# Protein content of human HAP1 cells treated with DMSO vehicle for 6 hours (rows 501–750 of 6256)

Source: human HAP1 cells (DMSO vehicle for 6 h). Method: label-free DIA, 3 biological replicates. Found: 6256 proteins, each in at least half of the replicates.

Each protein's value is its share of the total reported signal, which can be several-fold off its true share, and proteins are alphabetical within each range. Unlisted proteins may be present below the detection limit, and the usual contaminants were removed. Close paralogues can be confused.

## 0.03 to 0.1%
Gene name	Protein id	Protein
ACLY	P53396	ATP-citrate synthase
APEX1	P27695	DNA repair nuclease/redox regulator APEX1
API5	Q9BZZ5	Apoptosis inhibitor 5
ARPC4	P59998	Actin-related protein 2/3 complex subunit 4
ATAD3A	Q9NVI7	ATPase family AAA domain-containing protein 3A
CALU	O43852	Calumenin
CDC37	Q16543	Hsp90 co-chaperone Cdc37
COX6C	P09669	Cytochrome c oxidase subunit 6C
CPNE3	O75131	Copine-3
CSTB	P04080	Cystatin-B
DDT/DDTL	P30046	D-dopachrome decarboxylase
DEK	P35659	Protein DEK
DSP	P15924	Desmoplakin
EDC3	Q96F86	Enhancer of mRNA-decapping protein 3
EDF1	O60869	Endothelial differentiation-related factor 1
EIF2S2	P20042	Eukaryotic translation initiation factor 2 subunit 2
EIF3CL/EIF3C	B5ME19	Eukaryotic translation initiation factor 3 subunit C-like protein
EIF3F	O00303	Eukaryotic translation initiation factor 3 subunit F
EPRS1	P07814	Bifunctional glutamate/proline--tRNA ligase
FARSB	Q9NSD9	Phenylalanine--tRNA ligase beta subunit
FXR1	P51114	RNA-binding protein FXR1
GNAI3	P08754	Guanine nucleotide-binding protein G(i) subunit alpha-3
GSR	P00390	Glutathione reductase, mitochondrial
H2AC6/H2AC25/H2AC18/…	Q93077	Histone H2A type 1-C
H2BK1/H2BC26	A0A2R8Y619	Histone H2B type 2-K1
HADH	Q16836	Hydroxyacyl-coenzyme A dehydrogenase, mitochondrial
HMGN5	P82970	High mobility group nucleosome-binding domain-containing protein 5
HSPA4L	O95757	Heat shock 70 kDa protein 4L
HUWE1	Q7Z6Z7	E3 ubiquitin-protein ligase HUWE1
IDH3A	P50213	Isocitrate dehydrogenase [NAD] subunit alpha, mitochondrial
INTS11	Q5TA45	Integrator complex subunit 11
LARS1	Q9P2J5	Leucine--tRNA ligase, cytoplasmic
LYPLA1	O75608	Acyl-protein thioesterase 1
MAD2L1	Q13257	Mitotic spindle assembly checkpoint protein MAD2A
MAGOH/MAGOHB	P61326	Protein mago nashi homolog
MAT2A	P31153	S-adenosylmethionine synthase isoform type-2
MFAP1	P55081	Microfibrillar-associated protein 1
MKI67	P46013	Proliferation marker protein Ki-67
NAP1L4	Q99733	Nucleosome assembly protein 1-like 4
NOLC1	Q14978	Nucleolar and coiled-body phosphoprotein 1
NOP58	Q9Y2X3	Nucleolar protein 58
NPEPPSL1/NPEPPS	A6NEC2	Puromycin-sensitive aminopeptidase-like protein
OLA1	Q9NTK5	Obg-like ATPase 1
PABPC4	Q13310	Polyadenylate-binding protein 4
PASK	Q96RG2	PAS domain-containing serine/threonine-protein kinase
PDCD5	O14737	Programmed cell death protein 5
PFAS	O15067	Phosphoribosylformylglycinamidine synthase
PFDN2	Q9UHV9	Prefoldin subunit 2
PRMT5	O14744	Protein arginine N-methyltransferase 5
PRPF19	Q9UMS4	Pre-mRNA-processing factor 19
PRRC2C	Q9Y520	Protein PRRC2C
PSMB5	P28074	Proteasome subunit beta type-5
PSMD11	O00231	26S proteasome non-ATPase regulatory subunit 11
PSMD8	P48556	26S proteasome non-ATPase regulatory subunit 8
PYGB/PYGM/PYGL	P11216	Glycogen phosphorylase, brain form
RAB2A/RAB2B	P61019	Ras-related protein Rab-2A
RAP1B/RAP1A	P61224	Ras-related protein Rap-1b
RBM14	Q96PK6	RNA-binding protein 14
RBM4	Q9BWF3	RNA-binding protein 4
RPL37AP8/RPL37A	A6NKH3	Putative ribosomal protein eL43-like
RPS29	P62273	Small ribosomal subunit protein uS14
RTCB	Q9Y3I0	RNA-splicing ligase RtcB homolog
RTRAF	Q9Y224	RNA transcription, translation and transport factor protein
SAP18	O00422	Histone deacetylase complex subunit SAP18
SDHB	P21912	Succinate dehydrogenase [ubiquinone] iron-sulfur subunit, mitochondrial
SF3B1	O75533	Splicing factor 3B subunit 1
SF3B2	Q13435	Splicing factor 3B subunit 2
SKP1	P63208	S-phase kinase-associated protein 1
SREK1	Q8WXA9	Splicing regulatory glutamine/lysine-rich protein 1
SRSF9	Q13242	Serine/arginine-rich splicing factor 9
SUMO1P1/SUMO1	G2XKQ0	Small ubiquitin-related modifier 5
TMED10	P49755	Transmembrane emp24 domain-containing protein 10
TOP1	P11387	DNA topoisomerase 1
UGP2	Q16851	UTP--glucose-1-phosphate uridylyltransferase
UQCR10	Q9UDW1	Cytochrome b-c1 complex subunit 9
UQCRFS1P1/UQCRFS1	P0C7P4	Putative cytochrome b-c1 complex subunit Rieske-like protein 1
USP14	P54578	Ubiquitin carboxyl-terminal hydrolase 14
ZNF207	O43670	BUB3-interacting and GLEBS motif-containing protein ZNF207

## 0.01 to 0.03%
Symbol	Accession	Description
ABCE1	P61221	ATP-binding cassette sub-family E member 1
ACAA2	P42765	3-ketoacyl-CoA thiolase, mitochondrial
ACO2	Q99798	Aconitate hydratase, mitochondrial
ACTN4	O43707	Alpha-actinin-4
ACTR3	P61158	Actin-related protein 3
ADH5	P11766	Alcohol dehydrogenase class-3
AIFM1	O95831	Apoptosis-inducing factor 1, mitochondrial
AKR1A1	P14550	Aldo-keto reductase family 1 member A1
ALDH18A1	P54886	Delta-1-pyrroline-5-carboxylate synthase
ARCN1	P48444	Coatomer subunit delta
ATP2A2	P16615	Sarcoplasmic/endoplasmic reticulum calcium ATPase 2
ATP5IF1	Q9UII2	ATPase inhibitor, mitochondrial
ATP5ME	P56385	ATP synthase F(0) complex subunit e, mitochondrial
ATP5MK	Q96IX5	ATP synthase F(0) complex subunit k, mitochondrial
ATP5PB	P24539	ATP synthase peripheral stalk subunit b, mitochondrial
ATXN10	Q9UBB4	Ataxin-10
BCAT1	P54687	Branched-chain-amino-acid aminotransferase, cytosolic
BLMH	Q13867	Bleomycin hydrolase
BLVRB	P30043	Flavin reductase (NADPH)
BTF3	P20290	Transcription factor BTF3
BUB3	O43684	Mitotic checkpoint protein BUB3
BZW1	Q7L1Q6	eIF5-mimic protein 2
BZW2	Q9Y6E2	eIF5-mimic protein 1
CAD	P27708	Multifunctional protein CAD
CBS	P35520	Cystathionine beta-synthase
CDC27	P30260	Cell division cycle protein 27 homolog
CHCHD2/CHCHD2P9	Q9Y6H1	Coiled-coil-helix-coiled-coil-helix domain-containing protein 2
CKAP4	Q07065	Cytoskeleton-associated protein 4
CLTA	P09496	Clathrin light chain A
CNDP2	Q96KP4	Cytosolic non-specific dipeptidase
CSDE1	O75534	Cold shock domain-containing protein E1
CSNK2A3/CSNK2A1	Q8NEV1	Casein kinase II subunit alpha 3
CYB5R3	P00387	NADH-cytochrome b5 reductase 3
DBN1	Q16643	Drebrin
DDB1	Q16531	DNA damage-binding protein 1
DDX31	Q9H8H2	ATP-dependent DNA helicase DDX31
DDX6	P26196	Probable ATP-dependent RNA helicase DDX6
DLAT	P10515	Dihydrolipoyllysine-residue acetyltransferase component of pyruvate dehydrogenase complex, mitochondrial
DLST	P36957	Dihydrolipoyllysine-residue succinyltransferase component of 2-oxoglutarate dehydrogenase complex, mitochondrial
DNAJA1	P31689	DnaJ homolog subfamily A member 1
DPYSL5	Q9BPU6	Dihydropyrimidinase-related protein 5
DSTN	P60981	Destrin
DYNC1H1	Q14204	Cytoplasmic dynein 1 heavy chain 1
EEF1E1	O43324	Eukaryotic translation elongation factor 1 epsilon-1
EFTUD2	Q15029	116 kDa U5 small nuclear ribonucleoprotein component
EIF3D	O15371	Eukaryotic translation initiation factor 3 subunit D
EIF3H	O15372	Eukaryotic translation initiation factor 3 subunit H
EIF4E	P06730	Eukaryotic translation initiation factor 4E
EIF4G2	P78344	Eukaryotic translation initiation factor 4 gamma 2
ELP3	Q9H9T3	Elongator complex protein 3
FTH1	P02794	Ferritin heavy chain
GAR1	Q9NY12	H/ACA ribonucleoprotein complex subunit 1
GEMIN4	P57678	Gem-associated protein 4
GFPT1	Q06210	Glutamine--fructose-6-phosphate aminotransferase [isomerizing] 1
GOT1	P17174	Aspartate aminotransferase, cytoplasmic
GRSF1	Q12849	G-rich sequence factor 1
GTF2I	P78347	General transcription factor II-I
H1-10	Q92522	Histone H1.10
HADHA	P40939	Trifunctional enzyme subunit alpha, mitochondrial
HMGCS1	Q01581	Hydroxymethylglutaryl-CoA synthase, cytoplasmic
HMGN1	P05114	Non-histone chromosomal protein HMG-14
HNRNPA0	Q13151	Heterogeneous nuclear ribonucleoprotein A0
IARS1	P41252	Isoleucine--tRNA ligase, cytoplasmic
IMMT	Q16891	MICOS complex subunit MIC60
IPO7	O95373	Importin-7
JPT2	Q9H910	Jupiter microtubule associated homolog 2
KARS1	Q15046	Lysine--tRNA ligase
KGD4	P82909	Alpha-ketoglutarate dehydrogenase component 4
LAP3	P28838	Cytosol aminopeptidase
LMAN1	P49257	Protein ERGIC-53
LMAN2	Q12907	Vesicular integral-membrane protein VIP36
LMNA	P02545	Prelamin-A/C
LMNB2	Q03252	Lamin-B2
LSM14A	Q8ND56	Protein LSM14 homolog A
LSM2	Q9Y333	U6 snRNA-associated Sm-like protein LSm2
LUC7L2	Q9Y383	Putative RNA-binding protein Luc7-like 2
MAP2K1	Q02750	Dual specificity mitogen-activated protein kinase kinase 1
MARCKS	P29966	Myristoylated alanine-rich C-kinase substrate
MCTS1	Q9ULC4	Malignant T-cell-amplified sequence 1
MDN1	Q9NU22	Midasin
MESD	Q14696	LRP chaperone MESD
MRTO4	Q9UKD2	mRNA turnover protein 4 homolog
MYBBP1A	Q9BQG0	Myb-binding protein 1A
MYH14/MYH10	Q7Z406	Myosin-14
NAA50	Q9GZZ1	N-alpha-acetyltransferase 50
NAT10	Q9H0A0	RNA cytidine acetyltransferase
NCLN	Q969V3	BOS complex subunit NCLN
NES	P48681	Nestin
NMT1/NMT2	P30419	Glycylpeptide N-tetradecanoyltransferase 1
NOP56	O00567	Nucleolar protein 56
NPC2	P61916	NPC intracellular cholesterol transporter 2
NUDT21	O43809	Cleavage and polyadenylation specificity factor subunit 5
NUDT5	Q9UKK9	ADP-sugar pyrophosphatase
NUP93	Q8N1F7	Nuclear pore complex protein Nup93
NUTF2	P61970	Nuclear transport factor 2
OTUB1	Q96FW1	Ubiquitin thioesterase OTUB1
OXSM	Q9NWU1	3-oxoacyl-[acyl-carrier-protein] synthase, mitochondrial
PABPN1/PABPN1L	Q86U42	Polyadenylate-binding protein 2
PAFAH1B2	P68402	Platelet-activating factor acetylhydrolase IB subunit alpha2
PBK	Q96KB5	Lymphokine-activated killer T-cell-originated protein kinase
PDAP1	Q13442	28 kDa heat- and acid-stable phosphoprotein
PDHB	P11177	Pyruvate dehydrogenase E1 component subunit beta, mitochondrial
PDLIM1	O00151	PDZ and LIM domain protein 1
PFDN6	O15212	Prefoldin subunit 6
PFKP	Q01813	ATP-dependent 6-phosphofructokinase, platelet type
PGAM5	Q96HS1	Serine/threonine-protein phosphatase PGAM5, mitochondrial
PIAS4	Q8N2W9	E3 SUMO-protein ligase PIAS4
PLEC	Q15149	Plectin
PNP	P00491	Purine nucleoside phosphorylase
POLR1A	O95602	DNA-directed RNA polymerase I subunit RPA1
PPIF	P30405	Peptidyl-prolyl cis-trans isomerase F, mitochondrial
PRPF8	Q6P2Q9	Pre-mRNA-processing-splicing factor 8
PRPS1	P60891	Ribose-phosphate pyrophosphokinase 1
PSMA2	P25787	Proteasome subunit alpha type-2
PSMA5	P28066	Proteasome subunit alpha type-5
PSMD1	Q99460	26S proteasome non-ATPase regulatory subunit 1
PSMD14	O00487	26S proteasome non-ATPase regulatory subunit 14
PSMD3	O43242	26S proteasome non-ATPase regulatory subunit 3
PSME1	Q06323	Proteasome activator complex subunit 1
PSPH	P78330	Phosphoserine phosphatase
RAB1A	P62820	Ras-related protein Rab-1A
RAB6A	P20340	Ras-related protein Rab-6A
RALY	Q9UKM9	RNA-binding protein Raly
RBM8A	Q9Y5S9	RNA-binding protein 8A
RNPEP	Q9H4A4	Aminopeptidase B
RNPS1	Q15287	RNA-binding protein with serine-rich domain 1
RPL39	P62891	Large ribosomal subunit protein eL39
SAFB	Q15424	Scaffold attachment factor B1
SEC11A	P67812	Signal peptidase complex catalytic subunit SEC11A
SEC61B	P60468	Protein transport protein Sec61 subunit beta
SEPTIN2	Q15019	Septin-2
SEPTIN7	Q16181	Septin-7
SF1	Q15637	Splicing factor 1
SF3A1	Q15459	Splicing factor 3A subunit 1
SLC25A12	O75746	Electrogenic aspartate/glutamate antiporter SLC25A12, mitochondrial
SLC7A5	Q01650	Large neutral amino acids transporter small subunit 1
SNRNP200	O75643	U5 small nuclear ribonucleoprotein 200 kDa helicase
SNRPA	P09012	U1 small nuclear ribonucleoprotein A
SNRPA1	P09661	U2 small nuclear ribonucleoprotein A'
SNRPF	P62306	Small nuclear ribonucleoprotein F
SOX2	P48431	Transcription factor SOX-2
SRP14	P37108	Signal recognition particle 14 kDa protein
SRRM2	Q9UQ35	Serine/arginine repetitive matrix protein 2
SRRT	Q9BXP5	Serrate RNA effector molecule homolog
SSR4	P51571	Translocon-associated protein subunit delta
STT3A	P46977	Dolichyl-diphosphooligosaccharide--protein glycosyltransferase subunit STT3A
SUGT1	Q9Y2Z0	Protein SGT1 homolog
SURF4	O15260	Surfeit locus protein 4
TCEA1/TCEA2	P23193	Transcription elongation factor A protein 1
TIMMDC1	Q9NPL8	Complex I assembly factor TIMMDC1, mitochondrial
TLN1	Q9Y490	Talin-1
TPT1P8/TPT1	Q9HAU6	Putative translationally-controlled tumor protein-like protein TPT1P8
TRA2A	Q13595	Transformer-2 protein homolog alpha
TRMT112	Q9UI30	Multifunctional methyltransferase subunit TRM112-like protein
TTK	P33981	Dual specificity protein kinase TTK
TXNL1	O43396	Thioredoxin-like protein 1
TYMS	P04818	Thymidylate synthase
UBE2E3	Q969T4	Ubiquitin-conjugating enzyme E2 E3
UBE2K	P61086	Ubiquitin-conjugating enzyme E2 K
UBQLN4	Q9NRR5	Ubiquilin-4
UBR4	Q5T4S7	E3 ubiquitin-protein ligase UBR4
UQCRC1	P31930	Cytochrome b-c1 complex subunit 1, mitochondrial
UQCRC2	P22695	Cytochrome b-c1 complex subunit 2, mitochondrial
USP36	Q9P275	Ubiquitin carboxyl-terminal hydrolase 36
UTY/KDM6A	O14607	Histone demethylase UTY
VAPA	Q9P0L0	Vesicle-associated membrane protein-associated protein A
VCL	P18206	Vinculin
VPS26A	O75436	Vacuolar protein sorting-associated protein 26A
WARS1	P23381	Tryptophan--tRNA ligase, cytoplasmic
WDR77	Q9BQA1	Methylosome protein WDR77
XPO1	O14980	Exportin-1
YWHAH	Q04917	14-3-3 protein eta